# Mus musculus Focad, Focadhesin [A2AKG8]

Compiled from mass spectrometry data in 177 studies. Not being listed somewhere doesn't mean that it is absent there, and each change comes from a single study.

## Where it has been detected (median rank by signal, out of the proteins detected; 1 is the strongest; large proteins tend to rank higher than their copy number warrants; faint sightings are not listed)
tail tendon — no. 810 of 2300 (1 study)
N9 microglia — no. 1400 of 6300 (1 study)
Th17 cells — no. 1400 of 6000 (1 study)
full-grown oocytes — no. 1200 of 3800 (2 studies)
mini-oocytes — no. 1600 of 6000 (1 study)
MII oocytes — no. 1500 of 5200 (3 studies, 1200 to 2100)
cortical astrocytes — no. 1700 of 6500 (1 study)
reticulocytes — no. 1000 of 2000 (1 study)
ML-1 cells — no. 2000 of 7000 (1 study)
late 2-cell embryo — no. 1700 of 5200 (2 studies, 1200 to 2200)
calvarial osteoblasts — no. 1700 of 4800 (1 study)
NSC-34 cells — no. 1900 of 6300 (1 study)
Th2 cells — no. 2000 of 7200 (2 studies, 1800 to 2300)
LM3 cells — no. 1900 of 5800 (1 study)
late 1-cell embryo — no. 1800 of 5200 (2 studies, 1300 to 2300)
B cells — no. 2200 of 7500 (1 study)
embryo — no. 2000 of 5400 (2 studies, 1500 to 2500)
pancreas — no. 2400 of 7400 (2 studies, 2300 to 2400)
lymph node T cells — no. 2300 of 7000 (1 study)
8-cell embryo — no. 1800 of 3900 (2 studies, 1500 to 2000)
fetal liver HSPCs — no. 1700 of 3800 (1 study)
fibroblasts — no. 2300 of 6400 (2 studies, 2100 to 2500)
oocytes — no. 1700 of 3700 (3 studies, 520 to 2400)
4-cell embryo — no. 1800 of 3600 (2 studies, 1400 to 2100)
2-cell embryo — no. 1400 of 2200 (1 study)
activated CD4+ T cells — no. 2100 of 4600 (2 studies, 2000 to 2200)
somites — no. 2700 of 7500 (1 study)
striatum — no. 2800 of 7800 (3 studies, 1800 to 3200)
B16-F10 cells — no. 2700 of 7400 (1 study)
1-cell embryo — no. 1600 of 2500 (1 study)
anterior presomitic mesoderm — no. 2800 of 7500 (1 study)
NIH-3T3 cells — no. 2600 of 6200 (4 studies, 700 to 4400)
visceral adipose tissue — no. 3200 of 8700 (1 study)
cytotoxic T cells — no. 2900 of 6600 (5 studies, 2000 to 3200)
hippocampal neurons — no. 3000 of 7300 (2 studies, 1400 to 4600)
subcutaneous adipose tissue — no. 3300 of 8700 (1 study)
posterior presomitic mesoderm — no. 3000 of 7400 (1 study)
immortalized macrophages — no. 2500 of 4900 (1 study)
oocytes and preimplantation embryos — no. 1800 of 2600 (1 study)
C2C12 cells — no. 3100 of 7200 (1 study)
pancreatic islets — no. 3400 of 8400 (3 studies, 3100 to 4100)
naive CD4+ T cells — no. 2400 of 4200 (2 studies, 2000 to 2900)
head — no. 2900 of 5800 (1 study)
embryo head — no. 3300 of 7400 (1 study)
activated splenocytes — no. 2700 of 5000 (1 study)
spermatocytes — no. 3200 of 7000 (1 study)
brown adipose tissue — no. 3400 of 7900 (1 study)
quadriceps muscle — no. 2400 of 4000 (1 study)
blood myeloid cells — no. 3000 of 6000 (1 study)
kidney — no. 4000 of 11000 (1 study)
heart — no. 3000 of 5900 (5 studies, 1400 to 4100)
heart left ventricle — no. 2800 of 5100 (2 studies, 2600 to 3000)
spinal cord stem cell cultures — no. 2800 of 4900 (1 study)
round spermatids — no. 3100 of 6100 (2 studies, 2900 to 3400)
ovary — no. 3600 of 7900 (1 study)
embryonic fibroblasts — no. 3300 of 6600 (12 studies, middle half 2700 to 3800)
liver — no. 3400 of 7000 (20 studies, middle half 3000 to 3800)
activated B cells — no. 3600 of 7800 (2 studies, 3400 to 3900)
CD4+ T cells — no. 3500 of 7100 (5 studies, 1900 to 4000)
midbrain — no. 3000 of 5100 (1 study)
spermatogonia — no. 3200 of 5900 (2 studies, 2800 to 3700)
podocytes — no. 3600 of 7400 (1 study)
proximal colon — no. 3200 of 5900 (1 study)
testis — no. 3600 of 7200 (5 studies, 3400 to 4200)
distal colon — no. 3300 of 6000 (1 study)
blood progenitor cells — no. 3800 of 8300 (1 study)
neocortex — no. 3000 of 5100 (1 study)
thalamus — no. 4000 of 8800 (1 study)
CD8+ T cells — no. 3700 of 7100 (9 studies, middle half 3400 to 4400)
T cells — no. 3600 of 6800 (2 studies, 3400 to 3800)
femur — no. 3500 of 6200 (1 study)
embryonic stem cells — no. 3800 of 7200 (3 studies, 3200 to 4500)
ileum — no. 3500 of 6100 (1 study)
bEnd.3 cells — no. 3300 of 5300 (2 studies, 3000 to 3500)
Paneth cells (Mus musculus with Salmonella enterica) — no. 3100 of 4600 (1 study)
bone marrow — no. 4000 of 7600 (2 studies, 2800 to 5200)
pancreatic epithelial cells — no. 3300 of 5400 (1 study)
Paneth cells — no. 3200 of 4600 (1 study)
gastruloids — no. 3500 of 5500 (1 study)
BV-2 cells — no. 4000 of 7100 (2 studies, 3500 to 4500)
thymus — no. 4200 of 7900 (2 studies, 4100 to 4300)
LLC cells — no. 3600 of 5500 (1 study)
large intestine — no. 4200 of 7300 (1 study)
stomach — no. 4300 of 7700 (2 studies, 3200 to 5400)
spleen — no. 4500 of 8300 (5 studies, 2500 to 5400)
RAW264.7 cells — no. 3800 of 5700 (2 studies, 3600 to 4000)
retina — no. 4300 of 7300 (1 study)
prefrontal cortex — no. 4000 of 6200 (1 study)
hippocampus — no. 4200 of 6800 (5 studies, 1300 to 5900)
pluripotent stem cells — no. 4300 of 7000 (1 study)
liver sinusoidal endothelial cells — no. 4200 of 6500 (1 study)
IMG microglial cells — no. 4600 of 7700 (2 studies, 4400 to 4900)
brain — no. 4700 of 7600 (7 studies, 2200 to 5800)
paw skin — no. 4500 of 6900 (2 studies, 4400 to 4700)
immortalized bone marrow-derived macrophages — no. 4400 of 6300 (1 study)
tenocytes — no. 4300 of 6200 (1 study)
cortical neurons — no. 5200 of 8600 (1 study)
cortex — no. 4600 of 6700 (1 study)
glomeruli — no. 5600 of 9700 (1 study)
lung — no. 5500 of 8800 (4 studies, 3800 to 5700)
bone marrow-derived macrophages — no. 5200 of 7800 (1 study)
colon — no. 5700 of 8800 (3 studies, 4200 to 6600)
kidney glomerulus — no. 5700 of 8800 (1 study)
intestine — no. 5500 of 8000 (1 study)
thoracic aorta — no. 5500 of 7900 (1 study)
primary neurons — no. 6000 of 9200 (1 study)

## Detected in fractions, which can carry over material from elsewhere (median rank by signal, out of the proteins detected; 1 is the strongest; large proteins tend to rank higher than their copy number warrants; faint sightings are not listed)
blood plasma, extracellular vesicles — no. 190 of 1500 (1 study)
bone marrow, cytoplasm — no. 1300 of 8000 (1 study)
striatum, synaptosomes — no. 1800 of 7800 (1 study)

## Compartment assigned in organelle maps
40S ribosome — E14TG2a cells

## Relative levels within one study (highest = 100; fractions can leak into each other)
8-cell embryo 100, MII oocytes 93, morula 84, late 2-cell embryo 83, down to blastocyst 40
spleen 100, bone marrow 82, stomach 70, lung 56, down to heart 24
fractions of neural stem cells: cytosol 100, whole 57, nucleus 20
fractions of 4T1 cells: large extracellular vesicles 100, 2800 g pellet 85, small extracellular vesicles 49, blebbisomes 44, down to motile vesicles 9

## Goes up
LPS + IL-4 stimulation vs naive, in primary B cells from mouse lymph nodes, activated in culture: 36-fold (n=3)
activated vs naive, in primary B cells from mouse lymph nodes: 6.6-fold (n=3)
LPS and IL-4 (24 h) vs naive, in CD19+ B cells sorted from lymph nodes of adult C57BL/6 mice: 7.9-fold (n=3)
TLR9 ligand added vs none, in wild-type B cells stimulated with anti-IgM and anti-CD40, in splenic CD23+ B cells from mice, purified and stimulated in vitro: 1.4-fold (n=4)
TLR9 ligand added vs none, in Rock1 knockout B cells stimulated with anti-IgM and anti-CD40, in splenic CD23+ B cells from mice, purified and stimulated in vitro: 1.4-fold (n=4)
CD3/CD28 stimulation for 48 h vs not stimulated, Foxk1 knockout, in CD8+ T cells from wild-type mice: 1.6-fold (n=4)
120 h vs 0 h, in mouse embryonic stem cell-derived gastruloids: 1.6-fold (n=3)
hepatocyte-specific Atg7 knockout vs control, in cytoplasmic fraction of livers from 3-month-old C57BL/6 mice: 1.8-fold
hepatocyte Atg7 knockout with p62 S351A vs control, in cytoplasmic fraction of livers from 3-month-old C57BL/6 mice: 1.9-fold
postnatal day 5 vs day 2, in oocytes isolated from mouse ovaries: 2-fold (n=6)

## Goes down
Myc knockout vs control, in splenic follicular B cells from mice, sorted and activated in culture with anti-IgM and IL-4 for 24 h: 2.2-fold (n=3)
rapamycin vs no rapamycin, both with anti-IgM + anti-CD40 + IL-4, in primary B cells from mouse lymph nodes, activated in culture: 2.8-fold (n=3)
MYCi361 vs untreated, both activated, in primary B cells from mouse lymph nodes: 1.6-fold (n=3)
blastocyst vs full-grown oocyte, in blastocysts from C57BL/6J female x PWK/PhJ male mice, cultured in vitro from 8-cell embryos vs full-grown oocytes of C57BL/6J female mice: 30-fold (n=2)
CYLD-deficient vs wild-type, day 3 of reprogramming, in mouse embryonic fibroblasts and early iPSC colonies during reprogramming with Yamanaka factors: 2.1-fold (n=3)
CYLD-deficient vs wild-type, day 4 of reprogramming, in mouse embryonic fibroblasts and early iPSC colonies during reprogramming with Yamanaka factors: 1.7-fold (n=3)
heterozygous Chchd10 mutant knock-in vs wild type, in heart tissue of mice: 1.3-fold (n=4)
osmotic stress (sucrose 450 mosm/L, 24 h) vs control medium, both mock transfected, in mouse embryonic fibroblast (MEF) cells: 3.5-fold (n=5)
fluvastatin pre-treatment vs none, both LPS + IL-4 in normal medium, in splenic B cells from adult C57BL/6J mice: 1.6-fold (n=4)
fluvastatin pre-treatment vs none, both LPS + IL-4 in cholesterol-free medium, in splenic B cells from adult C57BL/6J mice: 2.5-fold (n=4)

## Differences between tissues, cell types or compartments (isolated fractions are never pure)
MoVes vs large EVs, in extracellular vesicles from mouse 4T1 breast cancer cells: 13-fold lower (n=3)
BFP-positive vs reporter-negative cells, in FACS-sorted cells from mouse embryonic stem cell-derived gastruloids: 1.6-fold lower (n=3)
nucleus vs cytosol, in mouse neural stem cells: 5.1-fold lower (n=4)